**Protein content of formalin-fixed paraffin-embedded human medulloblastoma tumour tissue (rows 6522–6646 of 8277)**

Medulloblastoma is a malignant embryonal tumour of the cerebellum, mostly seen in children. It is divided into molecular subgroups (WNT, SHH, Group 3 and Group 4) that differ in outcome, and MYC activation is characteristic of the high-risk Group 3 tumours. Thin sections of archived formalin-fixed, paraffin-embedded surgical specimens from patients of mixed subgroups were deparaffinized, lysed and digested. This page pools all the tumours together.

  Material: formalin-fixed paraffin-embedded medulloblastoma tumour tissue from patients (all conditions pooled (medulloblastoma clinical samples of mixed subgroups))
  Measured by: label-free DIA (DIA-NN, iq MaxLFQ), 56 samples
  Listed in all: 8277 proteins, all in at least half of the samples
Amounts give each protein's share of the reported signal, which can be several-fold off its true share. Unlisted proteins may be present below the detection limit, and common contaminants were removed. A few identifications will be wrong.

{"symbol": "TCIRG1", "protein_name": "V-type proton ATPase 116 kDa subunit a 3", "amount (ppm)": 10, "detected_in": "50/56"}
{"symbol": "RTN4IP1", "protein_name": "NAD(P)H oxidoreductase RTN4IP1, mitochondrial", "amount (ppm)": 10, "detected_in": "51/56"}
{"symbol": "HYCC2", "protein_name": "Hyccin 2", "amount (ppm)": 10, "detected_in": "52/56"}
{"symbol": "SCIN", "protein_name": "Scinderin", "amount (ppm)": 10, "detected_in": "41/56"}
{"symbol": "RAD1", "protein_name": "Cell cycle checkpoint protein RAD1", "amount (ppm)": 10, "detected_in": "44/56"}
{"symbol": "ZBTB43", "protein_name": "Zinc finger and BTB domain-containing protein 43", "amount (ppm)": 10, "detected_in": "44/56"}
{"symbol": "TYK2", "protein_name": "Non-receptor tyrosine-protein kinase TYK2", "amount (ppm)": 10, "detected_in": "40/56"}
{"symbol": "FANCI", "protein_name": "Fanconi anemia group I protein", "amount (ppm)": 10, "detected_in": "41/56"}
{"symbol": "PARD6G", "protein_name": "Partitioning defective 6 homolog gamma", "amount (ppm)": 10, "detected_in": "43/56"}
{"symbol": "TOMM20", "protein_name": "Mitochondrial import receptor subunit TOM20 homolog", "amount (ppm)": 10, "detected_in": "46/56"}
{"symbol": "NOL8", "protein_name": "Nucleolar protein 8", "amount (ppm)": 10, "detected_in": "50/56"}
{"symbol": "SPOCK2", "protein_name": "Testican-2", "amount (ppm)": 10, "detected_in": "40/56"}
{"symbol": "DOP1A", "protein_name": "Protein DOP1A", "amount (ppm)": 10, "detected_in": "42/56"}
{"symbol": "RAP1GAP", "protein_name": "Rap1 GTPase-activating protein 1", "amount (ppm)": 10, "detected_in": "44/56"}
{"symbol": "TJAP1", "protein_name": "Tight junction-associated protein 1", "amount (ppm)": 10, "detected_in": "48/56"}
{"symbol": "ZNF646", "protein_name": "Zinc finger protein 646", "amount (ppm)": 10, "detected_in": "53/56"}
{"symbol": "SLC30A6", "protein_name": "Zinc transporter 6", "amount (ppm)": 10, "detected_in": "47/56"}
{"symbol": "PANK1", "protein_name": "Pantothenate kinase 1", "amount (ppm)": 10, "detected_in": "39/56"}
{"symbol": "SPTLC2", "protein_name": "Serine palmitoyltransferase 2", "amount (ppm)": 10, "detected_in": "52/56"}
{"symbol": "RPE", "protein_name": "Ribulose-phosphate 3-epimerase", "amount (ppm)": 10, "detected_in": "30/56"}
{"symbol": "SEC11C", "protein_name": "Signal peptidase complex catalytic subunit SEC11C", "amount (ppm)": 10, "detected_in": "52/56"}
{"symbol": "ICAM3", "protein_name": "Intercellular adhesion molecule 3", "amount (ppm)": 10, "detected_in": "48/56"}
{"symbol": "WBP4", "protein_name": "WW domain-binding protein 4", "amount (ppm)": 10, "detected_in": "37/56"}
{"symbol": "METTL2B/METTL2A", "protein_name": "tRNA N(3)-cytidine methyltransferase METTL2B", "amount (ppm)": 10, "detected_in": "45/56"}
{"symbol": "OBSL1", "protein_name": "Obscurin-like protein 1", "amount (ppm)": 10, "detected_in": "43/56"}
{"symbol": "FRA10AC1", "protein_name": "Protein FRA10AC1", "amount (ppm)": 10, "detected_in": "52/56"}
{"symbol": "GAP43", "protein_name": "Neuromodulin", "amount (ppm)": 10, "detected_in": "49/56"}
{"symbol": "INO80E", "protein_name": "INO80 complex subunit E", "amount (ppm)": 10, "detected_in": "32/56"}
{"symbol": "ISG15", "protein_name": "Ubiquitin-like protein ISG15", "amount (ppm)": 10, "detected_in": "51/56"}
{"symbol": "UBAP1", "protein_name": "Ubiquitin-associated protein 1", "amount (ppm)": 10, "detected_in": "32/56"}
{"symbol": "OSBPL5", "protein_name": "Oxysterol-binding protein-related protein 5", "amount (ppm)": 10, "detected_in": "54/56"}
{"symbol": "MAP4K3", "protein_name": "Mitogen-activated protein kinase kinase kinase kinase 3", "amount (ppm)": 10, "detected_in": "53/56"}
{"symbol": "PITPNM2", "protein_name": "Membrane-associated phosphatidylinositol transfer protein 2", "amount (ppm)": 10, "detected_in": "51/56"}
{"symbol": "LPIN2", "protein_name": "Phosphatidate phosphatase LPIN2", "amount (ppm)": 10, "detected_in": "47/56"}
{"symbol": "SMG5", "protein_name": "Nonsense-mediated mRNA decay factor SMG5", "amount (ppm)": 10, "detected_in": "48/56"}
{"symbol": "USP40", "protein_name": "Ubiquitin carboxyl-terminal hydrolase 40", "amount (ppm)": 10, "detected_in": "49/56"}
{"symbol": "ITPR2", "protein_name": "Inositol 1,4,5-trisphosphate-gated calcium channel ITPR2", "amount (ppm)": 10, "detected_in": "52/56"}
{"symbol": "CEMIP2", "protein_name": "Cell surface hyaluronidase CEMIP2", "amount (ppm)": 10, "detected_in": "47/56"}
{"symbol": "ZNF592", "protein_name": "Zinc finger protein 592", "amount (ppm)": 10, "detected_in": "53/56"}
{"symbol": "RECQL5", "protein_name": "ATP-dependent DNA helicase Q5", "amount (ppm)": 10, "detected_in": "50/56"}
{"symbol": "PLEKHM2", "protein_name": "Pleckstrin homology domain-containing family M member 2", "amount (ppm)": 10, "detected_in": "51/56"}
{"symbol": "M6PR", "protein_name": "Cation-dependent mannose-6-phosphate receptor", "amount (ppm)": 10, "detected_in": "47/56"}
{"symbol": "ADCY6", "protein_name": "Adenylate cyclase type 6", "amount (ppm)": 10, "detected_in": "46/56"}
{"symbol": "UPF3A", "protein_name": "Regulator of nonsense transcripts 3A", "amount (ppm)": 10, "detected_in": "43/56"}
{"symbol": "DENND2A", "protein_name": "DENN domain-containing protein 2A", "amount (ppm)": 10, "detected_in": "44/56"}
{"symbol": "SCYL3", "protein_name": "Protein-associating with the carboxyl-terminal domain of ezrin", "amount (ppm)": 10, "detected_in": "51/56"}
{"symbol": "ANAPC10", "protein_name": "Anaphase-promoting complex subunit 10", "amount (ppm)": 10, "detected_in": "53/56"}
{"symbol": "KCTD18", "protein_name": "BTB/POZ domain-containing protein KCTD18", "amount (ppm)": 10, "detected_in": "48/56"}
{"symbol": "CHD1", "protein_name": "Chromodomain-helicase-DNA-binding protein 1", "amount (ppm)": 10, "detected_in": "52/56"}
{"symbol": "EEF1AKMT2", "protein_name": "EEF1A lysine methyltransferase 2", "amount (ppm)": 10, "detected_in": "30/56"}
{"symbol": "PBX2", "protein_name": "Pre-B-cell leukemia transcription factor 2", "amount (ppm)": 10, "detected_in": "47/56"}
{"symbol": "DOCK6", "protein_name": "Dedicator of cytokinesis protein 6", "amount (ppm)": 10, "detected_in": "50/56"}
{"symbol": "GABRA1", "protein_name": "Gamma-aminobutyric acid receptor subunit alpha-1", "amount (ppm)": 10, "detected_in": "37/56"}
{"symbol": "ATP2B3", "protein_name": "Plasma membrane calcium-transporting ATPase 3", "amount (ppm)": 10, "detected_in": "40/56"}
{"symbol": "RAD54L2", "protein_name": "Helicase ARIP4", "amount (ppm)": 10, "detected_in": "46/56"}
{"symbol": "ITGB8", "protein_name": "Integrin beta-8", "amount (ppm)": 10, "detected_in": "47/56"}
{"symbol": "SRA1", "protein_name": "Steroid receptor RNA activator 1", "amount (ppm)": 10, "detected_in": "53/56"}
{"symbol": "ELFN2", "protein_name": "Protein phosphatase 1 regulatory subunit 29", "amount (ppm)": 10, "detected_in": "33/56"}
{"symbol": "HYAL2", "protein_name": "Hyaluronidase-2", "amount (ppm)": 10, "detected_in": "36/56"}
{"symbol": "RAD51C", "protein_name": "DNA repair protein RAD51 homolog 3", "amount (ppm)": 10, "detected_in": "35/56"}
{"symbol": "MICALL2", "protein_name": "MICAL-like protein 2", "amount (ppm)": 10, "detected_in": "53/56"}
{"symbol": "GIMAP8", "protein_name": "GTPase IMAP family member 8", "amount (ppm)": 10, "detected_in": "47/56"}
{"symbol": "DDX55", "protein_name": "ATP-dependent RNA helicase DDX55", "amount (ppm)": 10, "detected_in": "40/56"}
{"symbol": "XPR1", "protein_name": "Solute carrier family 53 member 1", "amount (ppm)": 10, "detected_in": "54/56"}
{"symbol": "KATNA1", "protein_name": "Katanin p60 ATPase-containing subunit A1", "amount (ppm)": 10, "detected_in": "49/56"}
{"symbol": "ARHGAP4", "protein_name": "Rho GTPase-activating protein 4", "amount (ppm)": 10, "detected_in": "48/56"}
{"symbol": "LYRM1", "protein_name": "LYR motif-containing protein 1", "amount (ppm)": 10, "detected_in": "35/56"}
{"symbol": "CTDNEP1", "protein_name": "CTD nuclear envelope phosphatase 1", "amount (ppm)": 10, "detected_in": "48/56"}
{"symbol": "RAB28", "protein_name": "Ras-related protein Rab-28", "amount (ppm)": 10, "detected_in": "49/56"}
{"symbol": "SIRT1", "protein_name": "NAD-dependent protein deacetylase sirtuin-1", "amount (ppm)": 10, "detected_in": "50/56"}
{"symbol": "RP9", "protein_name": "Retinitis pigmentosa 9 protein", "amount (ppm)": 10, "detected_in": "51/56"}
{"symbol": "LRCH3", "protein_name": "DISP complex protein LRCH3", "amount (ppm)": 10, "detected_in": "49/56"}
{"symbol": "INPP5K", "protein_name": "Inositol polyphosphate 5-phosphatase K", "amount (ppm)": 9.9, "detected_in": "39/56"}
{"symbol": "TMEM123", "protein_name": "Porimin", "amount (ppm)": 9.9, "detected_in": "39/56"}
{"symbol": "CHPF", "protein_name": "Chondroitin sulfate synthase 2", "amount (ppm)": 9.9, "detected_in": "48/56"}
{"symbol": "GUF1", "protein_name": "Translation factor GUF1, mitochondrial", "amount (ppm)": 9.9, "detected_in": "49/56"}
{"symbol": "ZBTB21", "protein_name": "Zinc finger and BTB domain-containing protein 21", "amount (ppm)": 9.9, "detected_in": "48/56"}
{"symbol": "INO80C", "protein_name": "INO80 complex subunit C", "amount (ppm)": 9.9, "detected_in": "43/56"}
{"symbol": "PLSCR4", "protein_name": "Phospholipid scramblase 4", "amount (ppm)": 9.9, "detected_in": "51/56"}
{"symbol": "F5", "protein_name": "Coagulation factor V", "amount (ppm)": 9.9, "detected_in": "42/56"}
{"symbol": "CCNYL1", "protein_name": "Cyclin-Y-like protein 1", "amount (ppm)": 9.9, "detected_in": "47/56"}
{"symbol": "PRKCD", "protein_name": "Protein kinase C delta type", "amount (ppm)": 9.9, "detected_in": "47/56"}
{"symbol": "LACTB", "protein_name": "Serine beta-lactamase-like protein LACTB, mitochondrial", "amount (ppm)": 9.9, "detected_in": "47/56"}
{"symbol": "PDE4B", "protein_name": "3',5'-cyclic-AMP phosphodiesterase 4B", "amount (ppm)": 9.9, "detected_in": "39/56"}
{"symbol": "FAM133B", "protein_name": "Protein FAM133B", "amount (ppm)": 9.9, "detected_in": "40/56"}
{"symbol": "ASF1B", "protein_name": "Histone chaperone ASF1B", "amount (ppm)": 9.9, "detected_in": "35/56"}
{"symbol": "DNMBP", "protein_name": "Dynamin-binding protein", "amount (ppm)": 9.9, "detected_in": "41/56"}
{"symbol": "ZNF397", "protein_name": "Zinc finger protein 397", "amount (ppm)": 9.9, "detected_in": "53/56"}
{"symbol": "POGLUT2", "protein_name": "Protein O-glucosyltransferase 2", "amount (ppm)": 9.9, "detected_in": "42/56"}
{"symbol": "SPG11", "protein_name": "Spatacsin", "amount (ppm)": 9.9, "detected_in": "51/56"}
{"symbol": "NUDT4B", "protein_name": "Diphosphoinositol polyphosphate phosphohydrolase NUDT4B", "amount (ppm)": 9.9, "detected_in": "43/56"}
{"symbol": "MRTFA", "protein_name": "Myocardin-related transcription factor A", "amount (ppm)": 9.9, "detected_in": "52/56"}
{"symbol": "ZBTB11", "protein_name": "Zinc finger and BTB domain-containing protein 11", "amount (ppm)": 9.9, "detected_in": "53/56"}
{"symbol": "COX20", "protein_name": "Cytochrome c oxidase assembly protein COX20, mitochondrial", "amount (ppm)": 9.8, "detected_in": "48/56"}
{"symbol": "IGLV7-43", "protein_name": "Immunoglobulin lambda variable 7-43", "amount (ppm)": 9.8, "detected_in": "32/56"}
{"symbol": "SOWAHC", "protein_name": "Ankyrin repeat domain-containing protein SOWAHC", "amount (ppm)": 9.8, "detected_in": "49/56"}
{"symbol": "AP4S1", "protein_name": "AP-4 complex subunit sigma-1", "amount (ppm)": 9.8, "detected_in": "43/56"}
{"symbol": "SLC6A11", "protein_name": "Sodium- and chloride-dependent GABA transporter 3", "amount (ppm)": 9.8, "detected_in": "35/56"}
{"symbol": "VPS37D", "protein_name": "Vacuolar protein sorting-associated protein 37D", "amount (ppm)": 9.8, "detected_in": "42/56"}
{"symbol": "RAB27B", "protein_name": "Ras-related protein Rab-27B", "amount (ppm)": 9.8, "detected_in": "40/56"}
{"symbol": "POLR1F", "protein_name": "DNA-directed RNA polymerase I subunit RPA43", "amount (ppm)": 9.8, "detected_in": "53/56"}
{"symbol": "F11", "protein_name": "Coagulation factor XI", "amount (ppm)": 9.8, "detected_in": "36/56"}
{"symbol": "EGFLAM", "protein_name": "Pikachurin", "amount (ppm)": 9.8, "detected_in": "33/56"}
{"symbol": "MAN1C1", "protein_name": "Mannosyl-oligosaccharide 1,2-alpha-mannosidase IC", "amount (ppm)": 9.8, "detected_in": "49/56"}
{"symbol": "ZSCAN30", "protein_name": "Zinc finger and SCAN domain-containing protein 30", "amount (ppm)": 9.8, "detected_in": "50/56"}
{"symbol": "THAP12", "protein_name": "52 kDa repressor of the inhibitor of the protein kinase", "amount (ppm)": 9.8, "detected_in": "45/56"}
{"symbol": "R3HDM2", "protein_name": "R3H domain-containing protein 2", "amount (ppm)": 9.8, "detected_in": "42/56"}
{"symbol": "KBTBD4", "protein_name": "Kelch repeat and BTB domain-containing protein 4", "amount (ppm)": 9.8, "detected_in": "49/56"}
{"symbol": "COL5A2", "protein_name": "Collagen alpha-2(V) chain", "amount (ppm)": 9.8, "detected_in": "44/56"}
{"symbol": "CLASRP", "protein_name": "CLK4-associating serine/arginine rich protein", "amount (ppm)": 9.8, "detected_in": "52/56"}
{"symbol": "KLHL9", "protein_name": "Kelch-like protein 9", "amount (ppm)": 9.8, "detected_in": "45/56"}
{"symbol": "LRFN4", "protein_name": "Leucine-rich repeat and fibronectin type-III domain-containing protein 4", "amount (ppm)": 9.8, "detected_in": "38/56"}
{"symbol": "CD34", "protein_name": "Hematopoietic progenitor cell antigen CD34", "amount (ppm)": 9.8, "detected_in": "36/56"}
{"symbol": "KANK3", "protein_name": "KN motif and ankyrin repeat domain-containing protein 3", "amount (ppm)": 9.8, "detected_in": "38/56"}
{"symbol": "MINDY3", "protein_name": "Ubiquitin carboxyl-terminal hydrolase MINDY-3", "amount (ppm)": 9.8, "detected_in": "35/56"}
{"symbol": "CLYBL", "protein_name": "Citramalyl-CoA lyase, mitochondrial", "amount (ppm)": 9.7, "detected_in": "46/56"}
{"symbol": "B4GALT4", "protein_name": "Beta-1,4-galactosyltransferase 4", "amount (ppm)": 9.7, "detected_in": "37/56"}
{"symbol": "ENPP6", "protein_name": "Glycerophosphocholine cholinephosphodiesterase ENPP6", "amount (ppm)": 9.7, "detected_in": "40/56"}
{"symbol": "CTSL", "protein_name": "Procathepsin L", "amount (ppm)": 9.7, "detected_in": "32/56"}
{"symbol": "SENP1", "protein_name": "Sentrin-specific protease 1", "amount (ppm)": 9.7, "detected_in": "48/56"}
{"symbol": "REEP1", "protein_name": "Receptor expression-enhancing protein 1", "amount (ppm)": 9.7, "detected_in": "45/56"}
{"symbol": "PIK3CD", "protein_name": "Phosphatidylinositol 4,5-bisphosphate 3-kinase catalytic subunit delta isoform", "amount (ppm)": 9.7, "detected_in": "47/56"}
{"symbol": "FBXO6", "protein_name": "F-box only protein 6", "amount (ppm)": 9.7, "detected_in": "41/56"}
{"symbol": "C2orf76", "protein_name": "UPF0538 protein C2orf76", "amount (ppm)": 9.7, "detected_in": "47/56"}
{"symbol": "ESF1", "protein_name": "ESF1 homolog", "amount (ppm)": 9.7, "detected_in": "51/56"}